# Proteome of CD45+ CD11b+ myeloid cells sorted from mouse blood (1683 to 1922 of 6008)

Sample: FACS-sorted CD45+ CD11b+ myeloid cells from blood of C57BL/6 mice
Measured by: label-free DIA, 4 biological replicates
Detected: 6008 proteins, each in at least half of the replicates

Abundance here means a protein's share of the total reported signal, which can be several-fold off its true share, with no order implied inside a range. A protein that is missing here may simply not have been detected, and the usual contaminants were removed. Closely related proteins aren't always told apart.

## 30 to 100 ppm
Alanine--tRNA ligase, cytoplasmic (Aars1)
Complex I assembly factor ACAD9, mitochondrial (Acad9)
Arf-GAP with coiled-coil, ANK repeat and PH domain-containing protein 2 (Acap2)
Disintegrin and metalloproteinase domain-containing protein 8 (Adam8)
Acylglycerol kinase, mitochondrial (Agk)
Adenylate kinase 2, mitochondrial (Ak2)
RAC-alpha serine/threonine-protein kinase (Akt1)
Aldehyde dehydrogenase 1A1 (Aldh1a1)
Ankyrin repeat domain-containing protein 13A (Ankrd13a)
Ankyrin repeat domain-containing protein 22 (Ankrd22)
Acidic leucine-rich nuclear phosphoprotein 32 family member A (Anp32a)
Acidic leucine-rich nuclear phosphoprotein 32 family member E (Anp32e)
AP-1 complex subunit gamma-1 (Ap1g1)
AP-2 complex subunit sigma (Ap2s1)
Apoptosis inhibitor 5 (Api5)
Arginase-1 (Arg1)
Actin-related protein 2/3 complex subunit 5-like protein (Arpc5l)
Beta-arrestin-1 (Arrb1)
Asporin (Aspn)
Arginyl-tRNA--protein transferase 1 (Ate1)
Cysteine protease (Atg4b)
Sarcoplasmic/endoplasmic reticulum calcium ATPase 2 (Atp2a2)
ATPase inhibitor, mitochondrial (Atp5if1)
V-type proton ATPase subunit H (Atp6v1h)
Tyrosine-protein kinase BAZ1B (Baz1b)
Branched-chain-amino-acid aminotransferase, mitochondrial (Bcat2)
Bone morphogenetic protein 1 (Bmp1)
Cytoplasmic tyrosine-protein kinase BMX (Bmx)
Bisphosphoglycerate mutase (Bpgm)
Lys-63-specific deubiquitinase BRCC36 (Brcc3)
Complement C1q subcomponent subunit C (C1qc)
Complement component C6 (C6)
Caspase recruitment domain-containing protein 9 (Card9)
Histone-arginine methyltransferase CARM1 (Carm1)
Cadherin-6 (Cdh6)
Centromere protein U (Cenpu)
Centrosomal protein of 170 kDa (Cep170)
Ceramide synthase 2 (Cers2)
CGG triplet repeat-binding protein 1 (Cggbp1)
Charged multivesicular body protein 1a (Chmp1a)
C-type lectin domain family 11 member A (Clec11a)
Collagen alpha-1(XVIII) chain (Col18a1)
Collagen alpha-2(V) chain (Col5a2)
COP9 signalosome complex subunit 2 (Cops2)
COP9 signalosome complex subunit 3 (Cops3)
Copine-2 (Cpne2)
Granulocyte colony-stimulating factor receptor (Csf3r)
C-terminal-binding protein 1 (Ctbp1)
Beta-catenin-like protein 1 (Ctnnbl1)
Acyl-CoA-binding protein (Dbi)
DNA damage-binding protein 1 (Ddb1)
Protein DDI1 homolog 2 (Ddi2)
ATP-dependent RNA helicase DDX1 (Ddx1)
ATP-dependent DNA/RNA helicase DHX36 (Dhx36)
DIS3-like exonuclease 1 (Dis3l)
Dematin (Dmtn)
Dynein axonemal assembly factor 10 (Dnaaf10)
DnaJ homolog subfamily A member 2 (Dnaja2)
Aspartyl aminopeptidase (Dnpep)
Selenocysteine-specific elongation factor (Eefsec)
Translation initiation factor eIF2B subunit delta (Eif2b4)
Eukaryotic translation initiation factor 3 subunit D (Eif3d)
Eukaryotic translation initiation factor 4H (Eif4h)
Endonuclease domain-containing 1 protein (Endod1)
Band 4.1-like protein 2 (Epb41l2)
Endoplasmic reticulum metallopeptidase 1 (Ermp1)
Persulfide dioxygenase ETHE1, mitochondrial (Ethe1)
Exocyst complex component 5 (Exoc5)
Exocyst complex component (Exoc6)
Exocyst complex component 7 (Exoc7)
Exocyst complex component 8 (Exoc8)
Exostosin-1 (Ext1)
Protein FAM162A (Fam162a)
High affinity immunoglobulin epsilon receptor subunit gamma (Fcer1g)
Ficolin-2 (Fcn2)
Tyrosine-protein kinase Fer (Fer)
Four and a half LIM domains protein 1 (Fhl1)
Peptidyl-prolyl cis-trans isomerase FKBP8 (Fkbp8)
Protein furry homolog (Fry)
Guanylate-binding protein 7 (Gbp7)
GIT ArfGAP 2 (Git2)
Glutaminase kidney isoform, mitochondrial (Gls)
Glutamine synthetase (Glul)
Guanine nucleotide-binding protein G(I)/G(S)/G(O) subunit gamma-12 (Gng12)
Glypican-1 (Gpc1)
GTP-binding protein 1 (Gtpbp1)
Histone H1.0 (H1-0)
Very-long-chain (3R)-3-hydroxyacyl-CoA dehydratase 3 (Hacd3)
Probable E3 ubiquitin-protein ligase HERC4 (Herc4)
Homogentisate 1,2-dioxygenase (Hgd)
Heterogeneous nuclear ribonucleoprotein L-like (Hnrnpll)
Very-long-chain 3-oxoacyl-CoA reductase (Hsd17b12)
Heat shock protein 105 kDa (Hsph1)
Isoleucine--tRNA ligase, cytoplasmic (Iars1)
Isocitrate dehydrogenase [NAD] subunit gamma 1, mitochondrial (Idh3g)
Interferon activated gene 207 (Ifi207)
Importin-5 (Ipo5)
Importin-9 (Ipo9)
Inositol 1,4,5-trisphosphate receptor-interacting protein (Itprip)
Tyrosine-protein kinase JAK2 (Jak2)
KH domain-containing, RNA-binding, signal transduction-associated protein 1 (Khdrbs1)
Uncharacterized protein KIAA0513 (Kiaa0513)
Laminin subunit gamma-1 (Lamc1)
Ragulator complex protein LAMTOR3 (Lamtor3)
Cytosol aminopeptidase (Lap3)
L-lactate dehydrogenase B chain (Ldhb)
Leucine-rich PPR motif-containing protein, mitochondrial (Lrpprc)
Limbic system-associated membrane protein (Lsamp)
U6 snRNA-associated Sm-like protein LSm6 (Lsm6)
U6 snRNA-associated Sm-like protein LSm8 (Lsm8)
Actin cross-linking family 7 (Macf1)
Protein mago nashi homolog (Magoh/Magohb)
Mitogen-activated protein kinase kinase kinase kinase 1 (Map4k1)
non-specific serine/threonine protein kinase (Map4k4)
DNA replication licensing factor MCM3 (Mcm3)
Malignant T-cell-amplified sequence 1 (Mcts1)
NAD-dependent malic enzyme, mitochondrial (Me2)
Major facilitator superfamily domain-containing protein 10 (Mfsd10)
[F-actin]-monooxygenase MICAL1 (Mical1)
Motile sperm domain-containing protein 2 (Mospd2)
Mitochondrial pyruvate carrier 2 (Mpc2)
Mannose-P-dolichol utilization defect 1 protein (Mpdu1)
Macrophage-expressed gene 1 protein (Mpeg1)
Metastasis-associated protein MTA2 (Mta2)
C-1-tetrahydrofolate synthase, cytoplasmic (Mthfd1)
Myotubularin (Mtm1)
RNA cytidine acetyltransferase (Nat10)
SH2/SH3 adapter protein Nck1 (Nck1)
Cytochrome c oxidase subunit NDUFA4 (Ndufa4)
E3 ubiquitin-protein ligase NEDD4-like (Nedd4l)
Na(+)/H(+) exchange regulatory cofactor NHE-RF1 (Nherf1)
NHS-like protein 2 (Nhsl2)
Protein NipSnap homolog 2 (Nipsnap2)
NLR family member X1 (Nlrx1)
Ribosyldihydronicotinamide dehydrogenase [quinone] (Nqo2)
Nurim (Nrm)
Nuclear RNA export factor 1 (Nxf1)
Out at first protein homolog (Oaf)
2'-5'-oligoadenylate synthase 1A (Oas1a)
Oxidized low-density lipoprotein receptor 1 (Olr1)
Poly(A) polymerase alpha (Papola)
Alpha-parvin (Parva)
Beta-parvin (Parvb)
Choline-phosphate cytidylyltransferase A (Pcyt1a)
cGMP-specific 3',5'-cyclic phosphodiesterase (Pde5a)
Pyruvate dehydrogenase E1 component subunit alpha, somatic form, mitochondrial (Pdha1)
Pyruvate dehydrogenase E1 component subunit beta, mitochondrial (Pdhb)
PDZ and LIM domain protein 5 (Pdlim5)
ATP-dependent 6-phosphofructokinase, muscle type (Pfkm)
Phosphoinositide 3-kinase adapter protein 1 (Pik3ap1)
PITH domain-containing protein 1 (Pithd1)
Pleckstrin homology domain-containing family O member 2 (Plekho2)
Procollagen-lysine,2-oxoglutarate 5-dioxygenase 1 (Plod1)
Phospholipid transfer protein (Pltp)
Protein PML (Pml)
DNA polymerase delta subunit 3 (Pold3)
Serum paraoxonase/arylesterase 2 (Pon2)
Inositol hexakisphosphate and diphosphoinositol-pentakisphosphate kinase 2 (Ppip5k2)
Serine/threonine-protein phosphatase 2A 65 kDa regulatory subunit A beta isoform (Ppp2r1b)
Serine/threonine-protein phosphatase 4 regulatory subunit 3A (Ppp4r3a)
Serine/threonine-protein phosphatase 6 catalytic subunit (Ppp6c)
Serine/threonine-protein phosphatase 6 regulatory subunit 1 (Ppp6r1)
Ribose-phosphate pyrophosphokinase 1 (Prps1)
PC4 and SFRS1-interacting protein (Psip1)
Proteasome subunit beta type-2 (Psmb2)
Proteasome subunit beta type-5 (Psmb5)
Phosphoserine phosphatase (Psph)
Proline-serine-threonine phosphatase-interacting protein 1 (Pstpip1)
Inactive tyrosine-protein kinase 7 (Ptk7)
Tyrosine-protein phosphatase non-receptor type 11 (Ptpn11)
Dihydropteridine reductase (Qdpr)
Ras-related protein Rab-35 (Rab35)
Rab-like protein 6 (Rabl6)
E3 SUMO-protein ligase RanBP2 (Ranbp2)
Ras-related protein Rap-2c (Rap2c)
RAS guanyl-releasing protein 4 (Rasgrp4)
RNA-binding protein 25 (Rbm25)
RNA-binding protein 27 (Rbm27)
Regulator of G-protein signaling 18 (Rgs18)
RNA-binding protein with serine-rich domain 1 (Rnps1)
Large ribosomal subunit protein eL32 (Rpl32)
Large ribosomal subunit protein uL29 (Rpl35)
Large ribosomal subunit protein eL42 (Rpl36a)
Large ribosomal subunit protein eL38 (Rpl38)
RUN and FYVE domain-containing protein 1 (Rufy1)
Protein S100-A4 (S100a4)
Sec1 family domain-containing protein 1 (Scfd1)
Protein transport protein Sec61 subunit alpha isoform 1 (Sec61a1)
Translocation protein SEC62 (Sec62)
Nucleoporin SEH1 (Seh1l)
Septin-4 (Septin4)
Serpin B6 (Serpinb6)
Leukocyte elastase inhibitor (Serpinb9)
Sialic acid-binding Ig-like lectin 5 (Siglec5)
Paired amphipathic helix protein Sin3a (Sin3a)
Schlafen family member 5 (Slfn5)
SWI/SNF-related matrix-associated actin-dependent regulator of chromatin subfamily D member 2 (Smarcd2)
Structural maintenance of chromosomes flexible hinge domain-containing protein 1 (Smchd1)
Serine/threonine-protein kinase SMG1 (Smg1)
Sortilin (Sort1)
SPARC-like protein 1 (Sparcl1)
Steroid receptor RNA activator 1 (Sra1)
Signal recognition particle 14 kDa protein (Srp14)
Signal recognition particle subunit SRP68 (Srp68)
Single-stranded DNA-binding protein (Ssbp1)
Cohesin subunit SA-2 (Stag2)
Signal transducer and transcription activator 6 (Stat6)
Stromal interaction molecule 1 (Stim1)
Striatin (Strn)
Dolichyl-diphosphooligosaccharide--protein glycosyltransferase subunit STT3B (Stt3b)
Syntaxin-11 (Stx11)
Synaptojanin-1 (Synj1)
TAF15 RNA polymerase II, TATA box binding protein (TBP)-associated factor (Taf15)
Transforming growth factor-beta-induced protein ig-h3 (Tgfbi)
Transforming growth factor beta receptor type 3 (Tgfbr3)
Nucleolysin TIAR (Tial1)
Tyrosine-protein kinase receptor Tie-1 (Tie1)
Toll-like receptor 13 (Tlr13)
Transmembrane 9 superfamily member 2 (Tm9sf2)
Transmembrane p24 trafficking protein 2 (Tmed2)
Tenascin (Tnc)
Tripeptidyl-peptidase 1 (Tpp1)
Transformer-2 protein homolog alpha (Tra2a)
E3 ubiquitin-protein ligase TRIM56 (Trim56)
Elongation factor Ts, mitochondrial (Tsfm)
Tumor susceptibility gene 101 protein (Tsg101)
UDP-N-acetylhexosamine pyrophosphorylase-like protein 1 (Uap1l1)
SUMO-activating enzyme subunit 2 (Uba2)
Ubiquitin-like modifier-activating enzyme 7 (Uba7)
Protein unc-93 homolog B1 (Unc93b1)
Regulator of nonsense transcripts 1 (Upf1)
Cytochrome b-c1 complex subunit 1, mitochondrial (Uqcrc1)
Ubiquitin carboxyl-terminal hydrolase 9X (Usp9x)
Prefoldin subunit 3 (Vbp1)
Serine/threonine-protein kinase VRK3 (Vrk3)
Vitronectin (Vtn)
Exportin-T (Xpot)
Tyrosine--tRNA ligase, cytoplasmic (Yars1)
Zinc finger CCCH-type antiviral protein 1 (Zc3hav1)
Zinc finger protein 62 (Zfp62)